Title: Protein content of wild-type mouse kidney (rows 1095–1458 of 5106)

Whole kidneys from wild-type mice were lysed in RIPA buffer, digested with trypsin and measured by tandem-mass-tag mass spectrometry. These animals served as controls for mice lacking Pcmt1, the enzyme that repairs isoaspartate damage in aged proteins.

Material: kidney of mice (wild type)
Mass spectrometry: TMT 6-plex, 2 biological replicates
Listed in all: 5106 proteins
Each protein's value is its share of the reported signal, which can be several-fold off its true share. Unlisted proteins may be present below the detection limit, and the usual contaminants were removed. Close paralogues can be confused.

gene name	protein name	abundance (ppm)
Clic5	Chloride intracellular channel protein 5	200
Psma2	Proteasome subunit alpha type-2	200
Rmdn1	Regulator of microtubule dynamics protein 1	200
Hmgb2	High mobility group protein B2	200
Sub1	Activated RNA polymerase II transcriptional coactivator p15	190
Csde1	Cold shock domain-containing protein E1	190
Ssr4	Translocon-associated protein subunit delta	190
Smpd2	Sphingomyelin phosphodiesterase 2	190
Cmpk2	UMP-CMP kinase 2, mitochondrial	190
Naxe	NAD(P)H-hydrate epimerase	190
Ctsh	Pro-cathepsin H	190
Pgam2	Phosphoglycerate mutase 2	190
Llgl2	LLGL scribble cell polarity complex component 2	190
Rer1	Protein RER1	190
Dst	Dystonin	190
Mybbp1a	Myb-binding protein 1A	190
Nrdc	Nardilysin	190
Nudt12	NAD-capped RNA hydrolase NUDT12	190
L3hypdh	Trans-L-3-hydroxyproline dehydratase	190
Cul1	Cullin-1	190
S100a6	Protein S100-A6	190
Psma5	Proteasome subunit alpha type-5	190
Hmgcs1	Hydroxymethylglutaryl-CoA synthase, cytoplasmic	190
Ca5b	Carbonic anhydrase 5B, mitochondrial	190
Smc3	Structural maintenance of chromosomes protein 3	190
Gmfb	Glia maturation factor beta	190
Coa7	Cytochrome c oxidase assembly factor 7	190
Akr1c13	Aldo-keto reductase family 1 member C13	190
Niban1	Protein Niban 1	190
Prelp	Prolargin	190
Clpp	ATP-dependent Clp protease proteolytic subunit, mitochondrial	190
Snx4	Sorting nexin-4	190
Gipc2	PDZ domain-containing protein GIPC2	190
Rpl12	Large ribosomal subunit protein uL11	190
Tmed9	Transmembrane emp24 domain-containing protein 9	190
Fkbp3	Peptidyl-prolyl cis-trans isomerase FKBP3	190
Cask	Peripheral plasma membrane protein CASK	190
Vbp1	Prefoldin subunit 3	190
Khsrp	Far upstream element-binding protein 2	190
Rpl31	Large ribosomal subunit protein eL31	190
Tomm40	Mitochondrial import receptor subunit TOM40 homolog	190
Rsu1	Ras suppressor protein 1	190
Gphn	Gephyrin	190
Lgals1	Galectin-1	190
Nudc	Nuclear migration protein nudC	190
Nckap1	Nck-associated protein 1	190
Atp6v1g1	V-type proton ATPase subunit G 1	190
Mapk14	Mitogen-activated protein kinase 14	190
Rhot1	Mitochondrial Rho GTPase 1	190
Snx9	Sorting nexin-9	180
Pcyt2	Ethanolamine-phosphate cytidylyltransferase	180
Tjp2	Tight junction protein 2	180
Dlg1	Disks large homolog 1	180
Csnk2a1	Casein kinase II subunit alpha	180
Mydgf	Myeloid-derived growth factor	180
Ehd2	EH domain-containing protein 2	180
L2hgdh	L-2-hydroxyglutarate dehydrogenase, mitochondrial	180
Serpinb1a	Leukocyte elastase inhibitor A	180
Ppif	Peptidyl-prolyl cis-trans isomerase F, mitochondrial	180
Lrrc59	Leucine-rich repeat-containing protein 59	180
Sar1b	Small COPII coat GTPase SAR1B	180
Uchl3	Ubiquitin carboxyl-terminal hydrolase isozyme L3	180
Acaa1a	3-ketoacyl-CoA thiolase A, peroxisomal	180
Parva	Alpha-parvin	180
Ywhag	14-3-3 protein gamma	180
Cyb5b	Cytochrome b5 type B	180
Kctd12	BTB/POZ domain-containing protein KCTD12	180
U2af2	Splicing factor U2AF 65 kDa subunit	180
Ahcyl1	S-adenosylhomocysteine hydrolase-like protein 1	180
Atp5if1	ATPase inhibitor, mitochondrial	180
Rps6ka3	Ribosomal protein S6 kinase alpha-3	180
Gfpt1	Glutamine--fructose-6-phosphate aminotransferase [isomerizing] 1	180
Acnat1	Acyl-coenzyme A amino acid N-acyltransferase 1	180
Lpp	Lipoma-preferred partner homolog	180
Mettl26	Methyltransferase-like 26	180
Cnpy2	Protein canopy homolog 2	180
Scrn2	Secernin-2	180
Srsf3	Serine/arginine-rich splicing factor 3	180
Calm2	Calmodulin-2	180
Akr1b7	Aldo-keto reductase family 1 member B7	180
Aimp1	Aminoacyl tRNA synthase complex-interacting multifunctional protein 1	180
Eif3d	Eukaryotic translation initiation factor 3 subunit D	180
Galk2	N-acetylgalactosamine kinase	180
Tbcb	Tubulin-folding cofactor B	180
Farp1	FERM, ARHGEF and pleckstrin domain-containing protein 1	180
Mrpl37	Large ribosomal subunit protein mL37	180
Gng12	Guanine nucleotide-binding protein G(I)/G(S)/G(O) subunit gamma-12	180
Capza2	F-actin-capping protein subunit alpha-2	170
Ptpa	Serine/threonine-protein phosphatase 2A activator	170
Poldip2	Polymerase delta-interacting protein 2	170
Slc5a10	Sodium/mannose cotransporter SLC5A10	170
Tsn	Translin	170
Cbs	Cystathionine beta-synthase	170
Acat2	Acetyl-CoA acetyltransferase, cytosolic	170
Nedd4	E3 ubiquitin-protein ligase NEDD4	170
Slc34a1	Sodium-dependent phosphate transport protein 2A	170
Lman1	Protein ERGIC-53	170
Mrpl15	Large ribosomal subunit protein uL15m	170
Bckdhb	2-oxoisovalerate dehydrogenase subunit beta, mitochondrial	170
Sgpl1	Sphingosine-1-phosphate lyase 1	170
Sf3a1	Splicing factor 3A subunit 1	170
Rpl23	Large ribosomal subunit protein uL14	170
Myo5b	Unconventional myosin-Vb	170
Atp6v1f	V-type proton ATPase subunit F	170
Asah1	Acid ceramidase	170
Clpx	ATP-dependent clpX-like chaperone, mitochondrial	170
Dcps	m7GpppX diphosphatase	170
Phpt1	14 kDa phosphohistidine phosphatase	170
Hmgcs2	Hydroxymethylglutaryl-CoA synthase, mitochondrial	170
Bcap31	B-cell receptor-associated protein 31	170
Egf	Pro-epidermal growth factor	170
Rpl19	Large ribosomal subunit protein eL19	170
Arhgdib	Rho GDP-dissociation inhibitor 2	170
Mlycd	Malonyl-CoA decarboxylase, mitochondrial	170
Atp6v1c2	V-type proton ATPase subunit C 2	170
Syne1	Nesprin-1	170
Rangap1	Ran GTPase-activating protein 1	170
Lyplal1	Lysophospholipase-like protein 1	170
Rps10	Small ribosomal subunit protein eS10	170
Txnl1	Thioredoxin-like protein 1	170
Gna13	Guanine nucleotide-binding protein subunit alpha-13	170
Galnt11	Polypeptide N-acetylgalactosaminyltransferase 11	170
Mrpl24	Large ribosomal subunit protein uL24m	170
Ube3a	Ubiquitin-protein ligase E3A	170
Mogs	Mannosyl-oligosaccharide glucosidase	170
Ccdc47	PAT complex subunit CCDC47	170
FAM120A	Constitutive coactivator of PPAR-gamma-like protein 1	170
Mrps22	Small ribosomal subunit protein mS22	170
Gcnt1	Beta-1,3-galactosyl-O-glycosyl-glycoprotein beta-1,6-N-acetylglucosaminyltransferase	170
Lima1	LIM domain and actin-binding protein 1	170
Coasy	Bifunctional coenzyme A synthase	170
Acsl5	Long-chain-fatty-acid--CoA ligase 5	170
Pdcd10	Programmed cell death protein 10	170
Alg5	Dolichyl-phosphate beta-glucosyltransferase	170
Mtpn	Myotrophin	170
Cdc42	Cell division control protein 42 homolog	160
Ccar1	Cell division cycle and apoptosis regulator protein 1	160
Rigi	Antiviral innate immune response receptor RIG-I	160
Rps28	Small ribosomal subunit protein eS28	160
Prkag1	5'-AMP-activated protein kinase subunit gamma-1	160
Fscn1	Fascin	160
Snrnp70	U1 small nuclear ribonucleoprotein 70 kDa	160
Ptgr3	Prostaglandin reductase-3	160
Pcbp1	Poly(rC)-binding protein 1	160
Ykt6	Synaptobrevin homolog YKT6	160
Mmaa	Methylmalonic aciduria type A homolog, mitochondrial	160
Cobll1	Cordon-bleu protein-like 1	160
Ncln	BOS complex subunit NCLN	160
Svil	Supervillin	160
Acot12	Acetyl-coenzyme A thioesterase	160
Rpl28	Large ribosomal subunit protein eL28	160
Plvap	Plasmalemma vesicle-associated protein	160
Nln	Neurolysin, mitochondrial	160
Cp	Ceruloplasmin	160
Gstt3	Glutathione S-transferase theta-3	160
Ndufaf4	NADH dehydrogenase [ubiquinone] 1 alpha subcomplex assembly factor 4	160
Samhd1	Deoxynucleoside triphosphate triphosphohydrolase SAMHD1	160
Flii	Protein flightless-1 homolog	160
Atad1	Outer mitochondrial transmembrane helix translocase	160
Afdn	Afadin	160
Cpne1	Copine-1	160
Slc25a45	Solute carrier family 25 member 45	160
Pi4ka	Phosphatidylinositol 4-kinase alpha	160
Snx3	Sorting nexin-3	160
Sart3	Spliceosome associated factor 3, U4/U6 recycling protein	160
Ces2c	Acylcarnitine hydrolase	160
Rbm39	RNA-binding protein 39	160
Usp7	Ubiquitin carboxyl-terminal hydrolase 7	160
Lipa	Lysosomal acid lipase/cholesteryl ester hydrolase	160
Timm13	Mitochondrial import inner membrane translocase subunit Tim13	160
Ckb	Creatine kinase B-type	160
Ube2l3	Ubiquitin-conjugating enzyme E2 L3	160
Eif3m	Eukaryotic translation initiation factor 3 subunit M	160
Myef2	Myelin expression factor 2	160
Lgals3bp	Galectin-3-binding protein	160
Arl6ip1	ADP-ribosylation factor-like protein 6-interacting protein 1	160
Eif3i	Eukaryotic translation initiation factor 3 subunit I	160
Nutf2	Nuclear transport factor 2	160
Acot9	Acyl-coenzyme A thioesterase 9, mitochondrial	160
Hdhd2	Haloacid dehalogenase-like hydrolase domain-containing protein 2	160
Mrpl45	Large ribosomal subunit protein mL45	160
Atp11a	Phospholipid-transporting ATPase IH	160
Grn	Progranulin	160
Scly	Selenocysteine lyase	160
Vapb	Vesicle-associated membrane protein-associated protein B	160
Gak	Cyclin-G-associated kinase	160
Rab5c	Ras-related protein Rab-5C	160
S100a11	Protein S100-A11	160
Rbm25	RNA-binding protein 25	160
S100g	Protein S100-G	150
Atp1a4	Sodium/potassium-transporting ATPase subunit alpha-4	150
Ppic	Peptidyl-prolyl cis-trans isomerase C	150
Scfd1	Sec1 family domain-containing protein 1	150
Ublcp1	Ubiquitin-like domain-containing CTD phosphatase 1	150
Eloc	Elongin-C	150
Manba	Beta-mannosidase	150
Naxd	ATP-dependent (S)-NAD(P)H-hydrate dehydratase	150
Nipsnap3b	Protein NipSnap homolog 3B	150
Ppm1g	Protein phosphatase 1G	150
Apex1	DNA repair nuclease/redox regulator APEX1	150
Sf3a3	Splicing factor 3A subunit 3	150
Napg	Gamma-soluble NSF attachment protein	150
Slc7a8	Large neutral amino acids transporter small subunit 2	150
Cnn2	Calponin-2	150
Pgp	Glycerol-3-phosphate phosphatase	150
Dpyd	Dihydropyrimidine dehydrogenase [NADP(+)]	150
Ptbp1	Polypyrimidine tract-binding protein 1	150
Napsa	Napsin-A	150
Stat1	Signal transducer and activator of transcription 1	150
Sfxn2	Sideroflexin-2	150
Psmb4	Proteasome subunit beta type-4	150
Jup	Junction plakoglobin	150
Ipo5	Importin-5	150
Usp47	Ubiquitin carboxyl-terminal hydrolase 47	150
Ndufs4	NADH dehydrogenase [ubiquinone] iron-sulfur protein 4, mitochondrial	150
Slc5a1	Sodium/glucose cotransporter 1	150
Nudt21	Cleavage and polyadenylation specificity factor subunit 5	150
Rexo2	Oligoribonuclease, mitochondrial	150
Dtymk	Thymidylate kinase	150
Plaa	Phospholipase A-2-activating protein	150
Ermp1	Endoplasmic reticulum metallopeptidase 1	150
Mrpl41	Large ribosomal subunit protein mL41	150
Crk	Adapter molecule crk	150
Hmox2	Heme oxygenase 2	150
Abhd16a	Phosphatidylserine lipase ABHD16A	150
Srsf5	Serine/arginine-rich splicing factor 5	150
Cdhr2	Cadherin-related family member 2	150
Snx12	Sorting nexin-12	150
Afg1l	AFG1-like ATPase	150
Tbca	Tubulin-specific chaperone A	150
Ssbp1	Single-stranded DNA-binding protein, mitochondrial	150
Spryd4	SPRY domain-containing protein 4	150
Atp1b3	Sodium/potassium-transporting ATPase subunit beta-3	150
Pals1	Protein PALS1	150
Dido1	Death-inducer obliterator 1	150
Acaa1b	3-ketoacyl-CoA thiolase B, peroxisomal	150
Coro7	Coronin-7	150
Abhd11	sn-1-specific diacylglycerol lipase ABHD11	150
Nt5c3a	Cytosolic 5'-nucleotidase 3A	150
Atxn10	Ataxin-10	150
Mrps27	Small ribosomal subunit protein mS27	150
Ipo7	Importin-7	150
Lmnb2	Lamin-B2	150
Pfas	Phosphoribosylformylglycinamidine synthase	140
Hspb1	Heat shock protein beta-1	140
Ptcd3	Small ribosomal subunit protein mS39	140
Copg2	Coatomer subunit gamma-2	140
Rmdn3	Regulator of microtubule dynamics protein 3	140
Cpm	Carboxypeptidase M	140
Uba3	NEDD8-activating enzyme E1 catalytic subunit	140
Mrps30	Large ribosomal subunit protein mL65	140
Papss1	Bifunctional 3'-phosphoadenosine 5'-phosphosulfate synthase 1	140
Xpo7	Exportin-7	140
Trip12	E3 ubiquitin-protein ligase TRIP12	140
Ckap5	Cytoskeleton-associated protein 5	140
Pdk2	[Pyruvate dehydrogenase (acetyl-transferring)] kinase isozyme 2, mitochondrial	140
Mta2	Metastasis-associated protein MTA2	140
Eif3g	Eukaryotic translation initiation factor 3 subunit G	140
Rpl35	Large ribosomal subunit protein uL29	140
Srprb	Signal recognition particle receptor subunit beta	140
Pafah1b2	Platelet-activating factor acetylhydrolase IB subunit alpha2	140
Exoc1	Exocyst complex component 1	140
Mapk1	Mitogen-activated protein kinase 1	140
Ube2d3	Ubiquitin-conjugating enzyme E2 D3	140
Man2b1	Lysosomal alpha-mannosidase	140
Uchl5	Ubiquitin carboxyl-terminal hydrolase isozyme L5	140
Ostf1	Osteoclast-stimulating factor 1	140
Chchd6	MICOS complex subunit Mic25	140
Npepl1	Probable aminopeptidase NPEPL1	140
Slc25a35	Solute carrier family 25 member 35	140
Stat3	Signal transducer and activator of transcription 3	140
Dap3	Small ribosomal subunit protein mS29	140
Map2k1	Dual specificity mitogen-activated protein kinase kinase 1	140
Eif2a	Eukaryotic translation initiation factor 2A	140
Arf6	ADP-ribosylation factor 6	140
Arl6ip5	PRA1 family protein 3	140
Fau	Ubiquitin-like FUBI-ribosomal protein eS30 fusion protein	140
Stt3b	Dolichyl-diphosphooligosaccharide--protein glycosyltransferase subunit STT3B	140
Ppp1r7	Protein phosphatase 1 regulatory subunit 7	140
Preb	Guanine nucleotide-exchange factor SEC12	140
Srp54	Signal recognition particle subunit SRP54	140
Ptprf	Receptor-type tyrosine-protein phosphatase F	140
Rpl35a	Large ribosomal subunit protein eL33	140
Arfgef2	Brefeldin A-inhibited guanine nucleotide-exchange protein 2	140
Arl1	ADP-ribosylation factor-like protein 1	140
Pitpnb	Phosphatidylinositol transfer protein beta isoform	140
Gnb2	Guanine nucleotide-binding protein G(I)/G(S)/G(T) subunit beta-2	140
Tcea1	Transcription elongation factor A protein 1	140
Ogt	UDP-N-acetylglucosamine--peptide N-acetylglucosaminyltransferase 110 kDa subunit	140
Fam162a	Protein FAM162A	140
G6pdx	Glucose-6-phosphate 1-dehydrogenase X	140
Stard5	StAR-related lipid transfer protein 5	140
Rars2	Probable arginine--tRNA ligase, mitochondrial	140
Nherf2	Na(+)/H(+) exchange regulatory cofactor NHE-RF2	140
Ca12	Carbonic anhydrase 12	140
Srsf2	Serine/arginine-rich splicing factor 2	140
Blvrb	Flavin reductase (NADPH)	140
Nsfl1c	NSFL1 cofactor p47	140
Rab21	Ras-related protein Rab-21	140
Zmpste24	CAAX prenyl protease 1 homolog	140
Mrpl28	Large ribosomal subunit protein bL28m	140
Ralb	Ras-related protein Ral-B	140
Srp68	Signal recognition particle subunit SRP68	140
Tpd52	Tumor protein D52	140
Snx7	Sorting nexin-7	140
Smagp	Small cell adhesion glycoprotein	140
Serhl	Serine hydrolase-like protein	140
Pmpcb	Mitochondrial-processing peptidase subunit beta	140
Rcc2	Protein RCC2	140
Rps5	Small ribosomal subunit protein uS7	140
Arrb1	Beta-arrestin-1	140
Arsb	Arylsulfatase B	140
Napa	Alpha-soluble NSF attachment protein	140
Psmd14	26S proteasome non-ATPase regulatory subunit 14	130
Phyh	Phytanoyl-CoA dioxygenase, peroxisomal	130
Srrt	Serrate RNA effector molecule homolog	130
Gmpr	GMP reductase 1	130
Rab2a	Ras-related protein Rab-2A	130
Mgst1	Microsomal glutathione S-transferase 1	130
Stk38	Serine/threonine-protein kinase 38	130
Hpcal1	Hippocalcin-like protein 1	130
Arfgef1	Brefeldin A-inhibited guanine nucleotide-exchange protein 1	130
Gfm2	Ribosome-releasing factor 2, mitochondrial	130
Hspg2	Basement membrane-specific heparan sulfate proteoglycan core protein	130
Ube2k	Ubiquitin-conjugating enzyme E2 K	130
Cyp4a10	Cytochrome P450 4A10	130
Mrpl44	Large ribosomal subunit protein mL44	130
Ogdh	2-oxoglutarate dehydrogenase complex component E1	130
Epb41	Protein 4.1	130
Pdlim5	PDZ and LIM domain protein 5	130
Vnn1	Pantetheinase	130
Sod3	Extracellular superoxide dismutase [Cu-Zn]	130
Hsd11b1	11-beta-hydroxysteroid dehydrogenase 1	130
Fcgrt	IgG receptor FcRn large subunit p51	130
Aldoc	Fructose-bisphosphate aldolase C	130
Tnpo1	Transportin-1	130
Slc8a1	Sodium/calcium exchanger 1	130
Prpf6	Pre-mRNA-processing factor 6	130
A1cf	APOBEC1 complementation factor	130
Mrpl49	Large ribosomal subunit protein mL49	130
Diaph1	Protein diaphanous homolog 1	130
Ptprk	Receptor-type tyrosine-protein phosphatase kappa	130
Ndufaf7	Protein arginine methyltransferase NDUFAF7, mitochondrial	130
Nt5e	5'-nucleotidase	130
Tbc1d13	TBC1 domain family member 13	130
Thop1	Thimet oligopeptidase	130
Abcb8	Mitochondrial potassium channel ATP-binding subunit	130
Amdhd2	N-acetylglucosamine-6-phosphate deacetylase	130
Tial1	Nucleolysin TIAR	130
Stxbp3	Syntaxin-binding protein 3	130
Cisd3	CDGSH iron-sulfur domain-containing protein 3, mitochondrial	130
Drg1	Developmentally-regulated GTP-binding protein 1	130
Renbp	N-acylglucosamine 2-epimerase	130
Anp32a	Acidic leucine-rich nuclear phosphoprotein 32 family member A	130
Nup210	Nuclear pore membrane glycoprotein 210	130
Acyp2	Acylphosphatase-2	130
Gnai2	Guanine nucleotide-binding protein G(i) subunit alpha-2	130
Hnrnpa0	Heterogeneous nuclear ribonucleoprotein A0	130
Krt19	Keratin, type I cytoskeletal 19	130
Rnf213	E3 ubiquitin-protein ligase RNF213	130
Eps8	Epidermal growth factor receptor kinase substrate 8	130
Arpc5l	Actin-related protein 2/3 complex subunit 5-like protein	130
Atp6v0d2	V-type proton ATPase subunit d 2	130
Acbd3	Golgi resident protein GCP60	130